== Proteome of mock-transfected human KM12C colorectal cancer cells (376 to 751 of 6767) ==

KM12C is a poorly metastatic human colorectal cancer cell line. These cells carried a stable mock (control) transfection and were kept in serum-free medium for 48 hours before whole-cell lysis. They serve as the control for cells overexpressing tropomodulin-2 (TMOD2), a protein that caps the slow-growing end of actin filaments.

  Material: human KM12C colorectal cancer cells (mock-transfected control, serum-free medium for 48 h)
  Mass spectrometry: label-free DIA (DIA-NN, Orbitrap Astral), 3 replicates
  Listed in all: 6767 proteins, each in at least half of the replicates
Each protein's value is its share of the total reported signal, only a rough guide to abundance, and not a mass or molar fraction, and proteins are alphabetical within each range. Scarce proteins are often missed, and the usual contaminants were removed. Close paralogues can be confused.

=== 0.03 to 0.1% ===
  Actin-related protein 3 (ACTR3)
  S-adenosylhomocysteine hydrolase-like protein 1 (AHCYL1)
  GTP:AMP phosphotransferase AK3, mitochondrial (AK3)
  Aldo-keto reductase family 1 member A1 (AKR1A1)
  CD166 antigen (ALCAM)
  Aldehyde dehydrogenase X, mitochondrial (ALDH1B1)
  Aldehyde dehydrogenase family 3 member A2 (ALDH3A2)
  Alpha-aminoadipic semialdehyde dehydrogenase (ALDH7A1)
  4-trimethylaminobutyraldehyde dehydrogenase (ALDH9A1)
  THO complex subunit 4 (ALYREF)
  Annexin A4 (ANXA4)
  Acylamino-acid-releasing enzyme (APEH)
  ADP-ribosylation factor 5 (ARF5)
  ADP-ribosylation factor 6 (ARF6)
  Actin-related protein 2/3 complex subunit 5 (ARPC5)
  ATPase family AAA domain-containing protein 3B (ATAD3B)
  Sodium/potassium-transporting ATPase subunit beta-3 (ATP1B3)
  ATP synthase F(0) complex subunit f, mitochondrial (ATP5MF)
  Bleomycin hydrolase (BLMH)
  Flavin reductase (NADPH) (BLVRB)
  3'(2'),5'-bisphosphate nucleotidase 1 (BPNT1)
  Mitotic checkpoint protein BUB3 (BUB3)
  Carbonic anhydrase 2 (CA2)
  Calcyclin-binding protein (CACYBP)
  Calpain-1 catalytic subunit (CAPN1)
  Calpain-2 catalytic subunit (CAPN2)
  Calpain small subunit 1 (CAPNS1)
  Cysteine--tRNA ligase, cytoplasmic (CARS1)
  Carbonyl reductase [NADPH] 1 (CBR1)
  Chromobox protein homolog 3 (CBX3)
  CD9 antigen (CD9)
  MICOS complex subunit MIC19 (CHCHD3)
  Cytoskeleton-associated protein 4 (CKAP4)
  Creatine kinase U-type, mitochondrial (CKMT1A)
  UMP-CMP kinase (CMPK1)
  Coatomer subunit epsilon (COPE)
  Coatomer subunit zeta-1 (COPZ1)
  Exportin-2 (CSE1L)
  Src substrate cortactin (CTTN)
  NADH-cytochrome b5 reductase 3 (CYB5R3)
  Aspartate--tRNA ligase, cytoplasmic (DARS1)
  ATP-dependent RNA helicase DDX1 (DDX1)
  Nucleolar RNA helicase 2 (DDX21)
  ATP-dependent RNA helicase DHX15 (DHX15)
  Protein diaphanous homolog 1 (DIAPH1)
  DnaJ homolog subfamily A member 2 (DNAJA2)
  DnaJ homolog subfamily C member 8 (DNAJC8)
  Dipeptidyl peptidase 4 (DPP4)
  Cytoplasmic dynein 1 heavy chain 1 (DYNC1H1)
  3-beta-hydroxysteroid-Delta(8),Delta(7)-isomerase (EBP)
  Elongation factor 1-delta (EEF1D)
  Eukaryotic translation initiation factor 2 subunit 2 (EIF2S2)
  Eukaryotic translation initiation factor 3 subunit A (EIF3A)
  Eukaryotic translation initiation factor 3 subunit B (EIF3B)
  Eukaryotic translation initiation factor 3 subunit C (EIF3C)
  Eukaryotic translation initiation factor 3 subunit D (EIF3D)
  Eukaryotic translation initiation factor 3 subunit E (EIF3E)
  Eukaryotic translation initiation factor 3 subunit G (EIF3G)
  Eukaryotic translation initiation factor 3 subunit I (EIF3I)
  Eukaryotic translation initiation factor 3 subunit K (EIF3K)
  Eukaryotic initiation factor 4A-III (EIF4A3)
  Eukaryotic translation initiation factor 4E (EIF4E)
  Eukaryotic translation initiation factor 5 (EIF5)
  Eukaryotic translation initiation factor 5A-1 (EIF5A)
  ELAV-like protein 1 (ELAVL1)
  Bifunctional glutamate/proline--tRNA ligase (EPRS1)
  ERO1-like protein alpha (ERO1A)
  Endoplasmic reticulum resident protein 29 (ERP29)
  Eukaryotic peptide chain release factor subunit 1 (ETF1)
  Phenylalanine--tRNA ligase alpha subunit (FARSA)
  Phenylalanine--tRNA ligase beta subunit (FARSB)
  Far upstream element-binding protein 1 (FUBP1)
  Ras GTPase-activating protein-binding protein 1 (G3BP1)
  UDP-glucose 4-epimerase (GALE)
  Polypeptide N-acetylgalactosaminyltransferase 3 (GALNT3)
  Glycine--tRNA ligase (GARS1)
  Trifunctional purine biosynthetic protein adenosine-3 (GART)
  Stalled ribosome sensor GCN1 (GCN1)
  Glutamine--fructose-6-phosphate aminotransferase [isomerizing] 1 (GFPT1)
  GMP synthase [glutamine-hydrolyzing] (GMPS)
  Guanine nucleotide-binding protein G(i) subunit alpha-2 (GNAI2)
  Glucosamine-6-phosphate deaminase 1 (GNPDA1)
  Glyoxylate reductase/hydroxypyruvate reductase (GRHPR)
  Histone H1.0 (H1-0)
  Histidine--tRNA ligase, cytoplasmic (HARS1)
  Histone deacetylase 1 (HDAC1)
  Vigilin (HDLBP)
  Signal peptide peptidase (HM13)
  Heterogeneous nuclear ribonucleoprotein A0 (HNRNPA0)
  Heterogeneous nuclear ribonucleoprotein A/B (HNRNPAB)
  Heterogeneous nuclear ribonucleoprotein L (HNRNPL)
  Heterogeneous nuclear ribonucleoprotein U-like protein 2 (HNRNPUL2)
  Heterochromatin protein 1-binding protein 3 (HP1BP3)
  3-hydroxyacyl-CoA dehydrogenase type-2 (HSD17B10)
  Very-long-chain 3-oxoacyl-CoA reductase (HSD17B12)
  Isocitrate dehydrogenase [NAD] subunit alpha, mitochondrial (IDH3A)
  Interleukin enhancer-binding factor 2 (ILF2)
  MICOS complex subunit MIC60 (IMMT)
  Immortalization up-regulated protein (IMUP)
  Integrin alpha-6 (ITGA6)
  Lysine--tRNA ligase (KARS1)
  Kelch-like ECH-associated protein 1 (KEAP1)
  Far upstream element-binding protein 2 (KHSRP)
  Importin subunit beta-1 (KPNB1)
  Cytosol aminopeptidase (LAP3)
  Leucine--tRNA ligase, cytoplasmic (LARS1)
  Lamin-B2 (LMNB2)
  Lon protease homolog, mitochondrial (LONP1)
  Leucine-rich repeat-containing protein 59 (LRRC59)
  Tyrosine-protein kinase Lyn (LYN)
  Microtubule-associated protein RP/EB family member 1 (MAPRE1)
  S-adenosylmethionine synthase isoform type-2 (MAT2A)
  Matrin-3 (MATR3)
  LRP chaperone MESD (MESD)
  C-1-tetrahydrofolate synthase, cytoplasmic (MTHFD1)
  Nicotinamide phosphoribosyltransferase (NAMPT)
  N-acetylneuraminate-9-phosphate synthase (NANS)
  Asparagine--tRNA ligase, cytoplasmic (NARS1)
  NAD(P) transhydrogenase, mitochondrial (NNT)
  Nucleolar and coiled-body phosphoprotein 1 (NOLC1)
  Obg-like ATPase 1 (OLA1)
  Poly [ADP-ribose] polymerase 1 (PARP1)
  28 kDa heat- and acid-stable phosphoprotein (PDAP1)
  Pyruvate dehydrogenase E1 component subunit beta, mitochondrial (PDHB)
  Serine/threonine-protein phosphatase PGAM5, mitochondrial (PGAM5)
  Plastin-1 (PLS1)
  Purine nucleoside phosphorylase (PNP)
  Protein arginine N-methyltransferase 1 (PRMT1)
  Pre-mRNA-processing factor 19 (PRPF19)
  Pre-mRNA-processing-splicing factor 8 (PRPF8)
  Phosphoserine aminotransferase (PSAT1)
  Proteasome subunit alpha type-3 (PSMA3)
  Proteasome subunit alpha type-5 (PSMA5)
  Proteasome subunit alpha type-6 (PSMA6)
  Proteasome subunit beta type-2 (PSMB2)
  Proteasome subunit beta type-3 (PSMB3)
  Proteasome subunit beta type-7 (PSMB7)
  26S proteasome regulatory subunit 4 (PSMC1)
  26S proteasome regulatory subunit 8 (PSMC5)
  26S proteasome non-ATPase regulatory subunit 13 (PSMD13)
  26S proteasome non-ATPase regulatory subunit 5 (PSMD5)
  Proteasome activator complex subunit 2 (PSME2)
  Polypyrimidine tract-binding protein 2 (PTBP2)
  Glutamine--tRNA ligase (QARS1)
  Ras-related protein Rab-10 (RAB10)
  Ras-related protein Rab-14 (RAB14)
  Ras-related protein Rab-6A (RAB6A)
  Arginine--tRNA ligase, cytoplasmic (RARS1)
  RNA-binding protein 8A (RBM8A)
  Protein RCC2 (RCC2)
  Aminopeptidase B (RNPEP)
  Large ribosomal subunit protein eL31 (RPL31)
  Large ribosomal subunit protein eL32 (RPL32)
  Ribosomal protein eL42-like (RPL36AL)
  Dolichyl-diphosphooligosaccharide--protein glycosyltransferase subunit 2 (RPN2)
  Small ribosomal subunit protein uS19 (RPS15)
  Small ribosomal subunit protein eS28 (RPS28)
  Ribosomal L1 domain-containing protein 1 (RSL1D1)
  RNA-splicing ligase RtcB homolog (RTCB)
  RuvB-like 2 (RUVBL2)
  Small COPII coat GTPase SAR1A (SAR1A)
  SAP domain-containing ribonucleoprotein (SARNP)
  Serine--tRNA ligase, cytoplasmic (SARS1)
  Lysosome membrane protein 2 (SCARB2)
  Succinate dehydrogenase [ubiquinone] flavoprotein subunit, mitochondrial (SDHA)
  Succinate dehydrogenase [ubiquinone] iron-sulfur subunit, mitochondrial (SDHB)
  Septin-9 (SEPTIN9)
  SERPINE1 mRNA-binding protein 1 (SERBP1)
  Leukocyte elastase inhibitor (SERPINB1)
  Sideroflexin-1 (SFXN1)
  Mitochondrial adenyl nucleotide antiporter SLC25A24 (SLC25A24)
  U1 small nuclear ribonucleoprotein 70 kDa (SNRNP70)
  U2 small nuclear ribonucleoprotein A' (SNRPA1)
  Small nuclear ribonucleoprotein Sm D3 (SNRPD3)
  Sorbitol dehydrogenase (SORD)
  Spectrin alpha chain, non-erythrocytic 1 (SPTAN1)
  Spectrin beta chain, non-erythrocytic 1 (SPTBN1)
  Spermidine synthase (SRM)
  Serine/arginine-rich splicing factor 6 (SRSF6)
  Serine/arginine-rich splicing factor 7 (SRSF7)
  Translocon-associated protein subunit alpha (SSR1)
  Stomatin-like protein 2, mitochondrial (STOML2)
  Surfeit locus protein 4 (SURF4)
  Heterogeneous nuclear ribonucleoprotein Q (SYNCRIP)
  Nesprin-1 (SYNE1)
  TATA-binding protein-associated factor 2N (TAF15)
  Transgelin-2 (TAGLN2)
  Threonine--tRNA ligase 1, cytoplasmic (TARS1)
  Transcription elongation factor A protein 1 (TCEA1)
  Testin (TES)
  Voltage-gated monoatomic cation channel TMEM109 (TMEM109)
  Translationally-controlled tumor protein (TPT1)
  Thiosulfate sulfurtransferase (TST)
  Tubulin--tyrosine ligase-like protein 12 (TTLL12)
  Thioredoxin (TXN)
  Thioredoxin domain-containing protein 5 (TXNDC5)
  Thioredoxin reductase 1, cytoplasmic (TXNRD1)
  Splicing factor U2AF 65 kDa subunit (U2AF2)
  SUMO-conjugating enzyme UBC9 (UBE2I)
  Ubiquitin-conjugating enzyme E2 L3 (UBE2L3)
  NEDD8-conjugating enzyme Ubc12 (UBE2M)
  UDP-glucose 6-dehydrogenase (UGDH)
  Cytochrome b-c1 complex subunit 1, mitochondrial (UQCRC1)
  Cytochrome b-c1 complex subunit 2, mitochondrial (UQCRC2)
  Cytochrome b-c1 complex subunit Rieske, mitochondrial (UQCRFS1)
  Non-selective voltage-gated ion channel VDAC3 (VDAC3)
  Vacuolar protein sorting-associated protein 26A (VPS26A)
  Tyrosine--tRNA ligase, cytoplasmic (YARS1)
  14-3-3 protein eta (YWHAH)

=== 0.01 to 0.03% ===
  Very long-chain specific acyl-CoA dehydrogenase, mitochondrial (ACADVL)
  Cytosolic acyl coenzyme A thioester hydrolase (ACOT7)
  Double-stranded RNA-specific adenosine deaminase (ADAR)
  Alcohol dehydrogenase class-3 (ADH5)
  Apoptosis-inducing factor 1, mitochondrial (AIFM1)
  Aminoacyl tRNA synthase complex-interacting multifunctional protein 1 (AIMP1)
  Adenylate kinase isoenzyme 1 (AK1)
  Delta-1-pyrroline-5-carboxylate synthase (ALDH18A1)
  Retinaldehyde dehydrogenase 3 (ALDH1A3)
  Fructose-bisphosphate aldolase C (ALDOC)
  Annexin A7 (ANXA7)
  Rho guanine nucleotide exchange factor 1 (ARHGEF1)
  ADP-ribosylation factor-like protein 1 (ARL1)
  Asparagine synthetase [glutamine-hydrolyzing] (ASNS)
  Aspartyl/asparaginyl beta-hydroxylase (ASPH)
  ATP synthase F(0) complex subunit e, mitochondrial (ATP5ME)
  Bcl-2-associated transcription factor 1 (BCLAF1)
  Dehydrogenase/reductase SDR family member 6 (BDH2)
  Transcription factor BTF3 homolog 4 (BTF3L4)
  eIF5-mimic protein 1 (BZW2)
  Cullin-associated NEDD8-dissociated protein 1 (CAND1)
  Cell cycle and apoptosis regulator protein 2 (CCAR2)
  CD44 antigen (CD44)
  Cell division control protein 42 homolog (CDC42)
  Cyclin-dependent kinase 1 (CDK1)
  Cytosolic non-specific dipeptidase (CNDP2)
  2',3'-cyclic-nucleotide 3'-phosphodiesterase (CNP)
  Coatomer subunit beta (COPB1)
  Coatomer subunit gamma-1 (COPG1)
  Coactosin-like protein (COTL1)
  Quinone oxidoreductase (CRYZ)
  Catenin alpha-1 (CTNNA1)
  N(G),N(G)-dimethylarginine dimethylaminohydrolase 1 (DDAH1)
  7-dehydrocholesterol reductase (DHCR7)
  Dihydrolipoyllysine-residue acetyltransferase component of pyruvate dehydrogenase complex, mitochondrial (DLAT)
  Dihydrolipoyl dehydrogenase, mitochondrial (DLD)
  DnaJ homolog subfamily C member 2 (DNAJC2)
  Dynamin-2 (DNM2)
  Dipeptidyl peptidase 3 (DPP3)
  Destrin (DSTN)
  Thymidylate kinase (DTYMK)
  Enoyl-CoA hydratase, mitochondrial (ECHS1)
  Eukaryotic translation initiation factor 1A, X-chromosomal (EIF1AX)
  Eukaryotic translation initiation factor 3 subunit H (EIF3H)
  Eukaryotic translation initiation factor 3 subunit L (EIF3L)
  Eukaryotic initiation factor 4A-II (EIF4A2)
  Engulfment and cell motility protein 3 (ELMO3)
  Band 4.1-like protein 2 (EPB41L2)
  Erlin-2 (ERLIN2)
  Endoplasmic reticulum resident protein 44 (ERP44)
  Far upstream element-binding protein 3 (FUBP3)
  Gamma-aminobutyric acid receptor-associated protein-like 2 (GABARAPL2)
  ATPase GET3 (GET3)
  Gamma-glutamylcyclotransferase (GGCT)
  Glutaredoxin-3 (GLRX3)
  Guanine nucleotide-binding protein G(s) subunit alpha isoforms XLas (GNAS)
  GrpE protein homolog 1, mitochondrial (GRPEL1)
  Eukaryotic peptide chain release factor GTP-binding subunit ERF3A (GSPT1)
  Glutathione reductase, mitochondrial (GSR)
  Hexokinase-1 (HK1)
  Hypoxanthine-guanine phosphoribosyltransferase (HPRT1)
  Peroxisomal multifunctional enzyme type 2 (HSD17B4)
  Isoleucine--tRNA ligase, cytoplasmic (IARS1)
  Isoleucine--tRNA ligase, mitochondrial (IARS2)
  Isochorismatase domain-containing protein 1 (ISOC1)
  Kinesin-1 heavy chain (KIF5B)
  Kinesin-like protein KIFC1 (KIFC1)
  Importin subunit alpha-1 (KPNA2)
  GTPase KRas (KRAS)
  Mitochondrial proton/calcium exchanger protein (LETM1)
  Leucine-rich repeat-containing protein 47 (LRRC47)
  Putative RNA-binding protein Luc7-like 2 (LUC7L2)
  Acyl-protein thioesterase 1 (LYPLA1)
  Protein mago nashi homolog (MAGOH/MAGOHB)
  Mesencephalic astrocyte-derived neurotrophic factor (MANF)
  MARCKS-related protein (MARCKSL1)
  Methylcrotonoyl-CoA carboxylase beta chain, mitochondrial (MCCC2)
  Macrophage migration inhibitory factor (MIF)
  Malectin (MLEC)
  MOB kinase activator 1B (MOB1B/MOB1A)
  Myeloid-derived growth factor (MYDGF)
  Unconventional myosin-Id (MYO1D)
  Nuclear autoantigenic sperm protein (NASP)
  RNA cytidine acetyltransferase (NAT10)
  Omega-amidase NIT2 (NIT2)
  Putative nucleoside diphosphate kinase (NME2P1)
  Nucleolar protein 56 (NOP56)
  Polyadenylate-binding protein 4 (PABPC4)
  Pyruvate dehydrogenase E1 component subunit alpha, somatic form, mitochondrial (PDHA1)
  ATP-dependent 6-phosphofructokinase, liver type (PFKL)
  ATP-dependent 6-phosphofructokinase, muscle type (PFKM)
  6-phosphogluconolactonase (PGLS)
  Phosphoglucomutase-1 (PGM1)
  Phytanoyl-CoA dioxygenase, peroxisomal (PHYH)
  Presequence protease, mitochondrial (PITRM1)
  Pyruvate kinase PKLR (PKLR)
  Plectin (PLEC)
  Amidophosphoribosyltransferase (PPAT)
  Serine/threonine-protein phosphatase PP1-alpha catalytic subunit (PPP1CA)
  Serine/threonine-protein phosphatase 2A catalytic subunit alpha isoform (PPP2CA)
  Protein phosphatase 3 catalytic subunit alpha (PPP3CA)
  Prolyl endopeptidase (PREP)
  cAMP-dependent protein kinase type II-alpha regulatory subunit (PRKAR2A)
  Proteasome subunit alpha type-2 (PSMA2)
  26S proteasome regulatory subunit 7 (PSMC2)
  26S proteasome regulatory subunit 6A (PSMC3)
  26S proteasome regulatory subunit 6B (PSMC4)
  26S proteasome non-ATPase regulatory subunit 1 (PSMD1)
  26S proteasome non-ATPase regulatory subunit 11 (PSMD11)
  26S proteasome non-ATPase regulatory subunit 2 (PSMD2)
  26S proteasome non-ATPase regulatory subunit 3 (PSMD3)
  26S proteasome non-ATPase regulatory subunit 6 (PSMD6)
  26S proteasome non-ATPase regulatory subunit 7 (PSMD7)
  26S proteasome non-ATPase regulatory subunit 8 (PSMD8)
  Proteasome activator complex subunit 3 (PSME3)
  Paraspeckle component 1 (PSPC1)
  Phosphoserine phosphatase (PSPH)
  Poly(U)-binding-splicing factor PUF60 (PUF60)
  Dihydropteridine reductase (QDPR)
  Ras-related protein Rab-25 (RAB25)
  Ras-related protein Rab-2A (RAB2A)
  Ras-related protein Rab-35 (RAB35)
  Ras-related protein Ral-B (RALB)
  E3 SUMO-protein ligase RanBP2 (RANBP2)
  RNA-binding protein 3 (RBM3)
  Reticulocalbin-1 (RCN1)
  RNA-binding protein with serine-rich domain 1 (RNPS1)
  Large ribosomal subunit protein eL20 (RPL18A)
  Large ribosomal subunit protein eL19 (RPL19)
  Large ribosomal subunit protein eL33 (RPL35A)
  Ribosome-binding protein 1 (RRBP1)
  Protein S100-A10 (S100A10)
  Vesicle-trafficking protein SEC22b (SEC22B)
  Protein transport protein Sec61 subunit beta (SEC61B)
  Septin-2 (SEPTIN2)
  Splicing factor 3B subunit 1 (SF3B1)
  SHC-transforming protein 1 (SHC1)
  Solute carrier family 12 member 2 (SLC12A2)
  Monocarboxylate transporter 4 (SLC16A3)
  Tricarboxylate transport protein, mitochondrial (SLC25A1)
  Mitochondrial 2-oxoglutarate/malate carrier protein (SLC25A11)
  Electrogenic aspartate/glutamate antiporter SLC25A12, mitochondrial (SLC25A12)
  STE20-like serine/threonine-protein kinase (SLK)
  Small nuclear ribonucleoprotein Sm D1 (SNRPD1)
  Sorting nexin-3 (SNX3)
  Serrate RNA effector molecule homolog (SRRT)
  Translocon-associated protein subunit delta (SSR4)
  Succinate--CoA ligase [ADP-forming] subunit beta, mitochondrial (SUCLA2)
  Succinate--CoA ligase [GDP-forming] subunit beta, mitochondrial (SUCLG2)
  Protein SGT1 homolog (SUGT1)
  TAR DNA-binding protein 43 (TARDBP)
  Tubulin-specific chaperone A (TBCA)
  Tubulin-folding cofactor B (TBCB)
  Very-long-chain enoyl-CoA reductase (TECR)
  Protein THEM6 (THEM6)
  Mitochondrial import inner membrane translocase subunit TIM44 (TIMM44)
  Transmembrane emp24 domain-containing protein 4 (TMED4)
  Transmembrane protein 33 (TMEM33)
  Thioredoxin-related transmembrane protein 1 (TMX1)
  Mitochondrial import receptor subunit TOM70 (TOMM70)
  Tumor protein D54 (TPD52L2)
  Tropomyosin alpha-1 chain (TPM1)
  Telomerase RNA component interacting RNase (TRIR)
  Translin (TSN)
  Ubiquitin-conjugating enzyme E2 K (UBE2K)
  Ubiquitin-conjugating enzyme E2 N (UBE2N)
  CAAX prenyl protease 1 homolog (ZMPSTE24)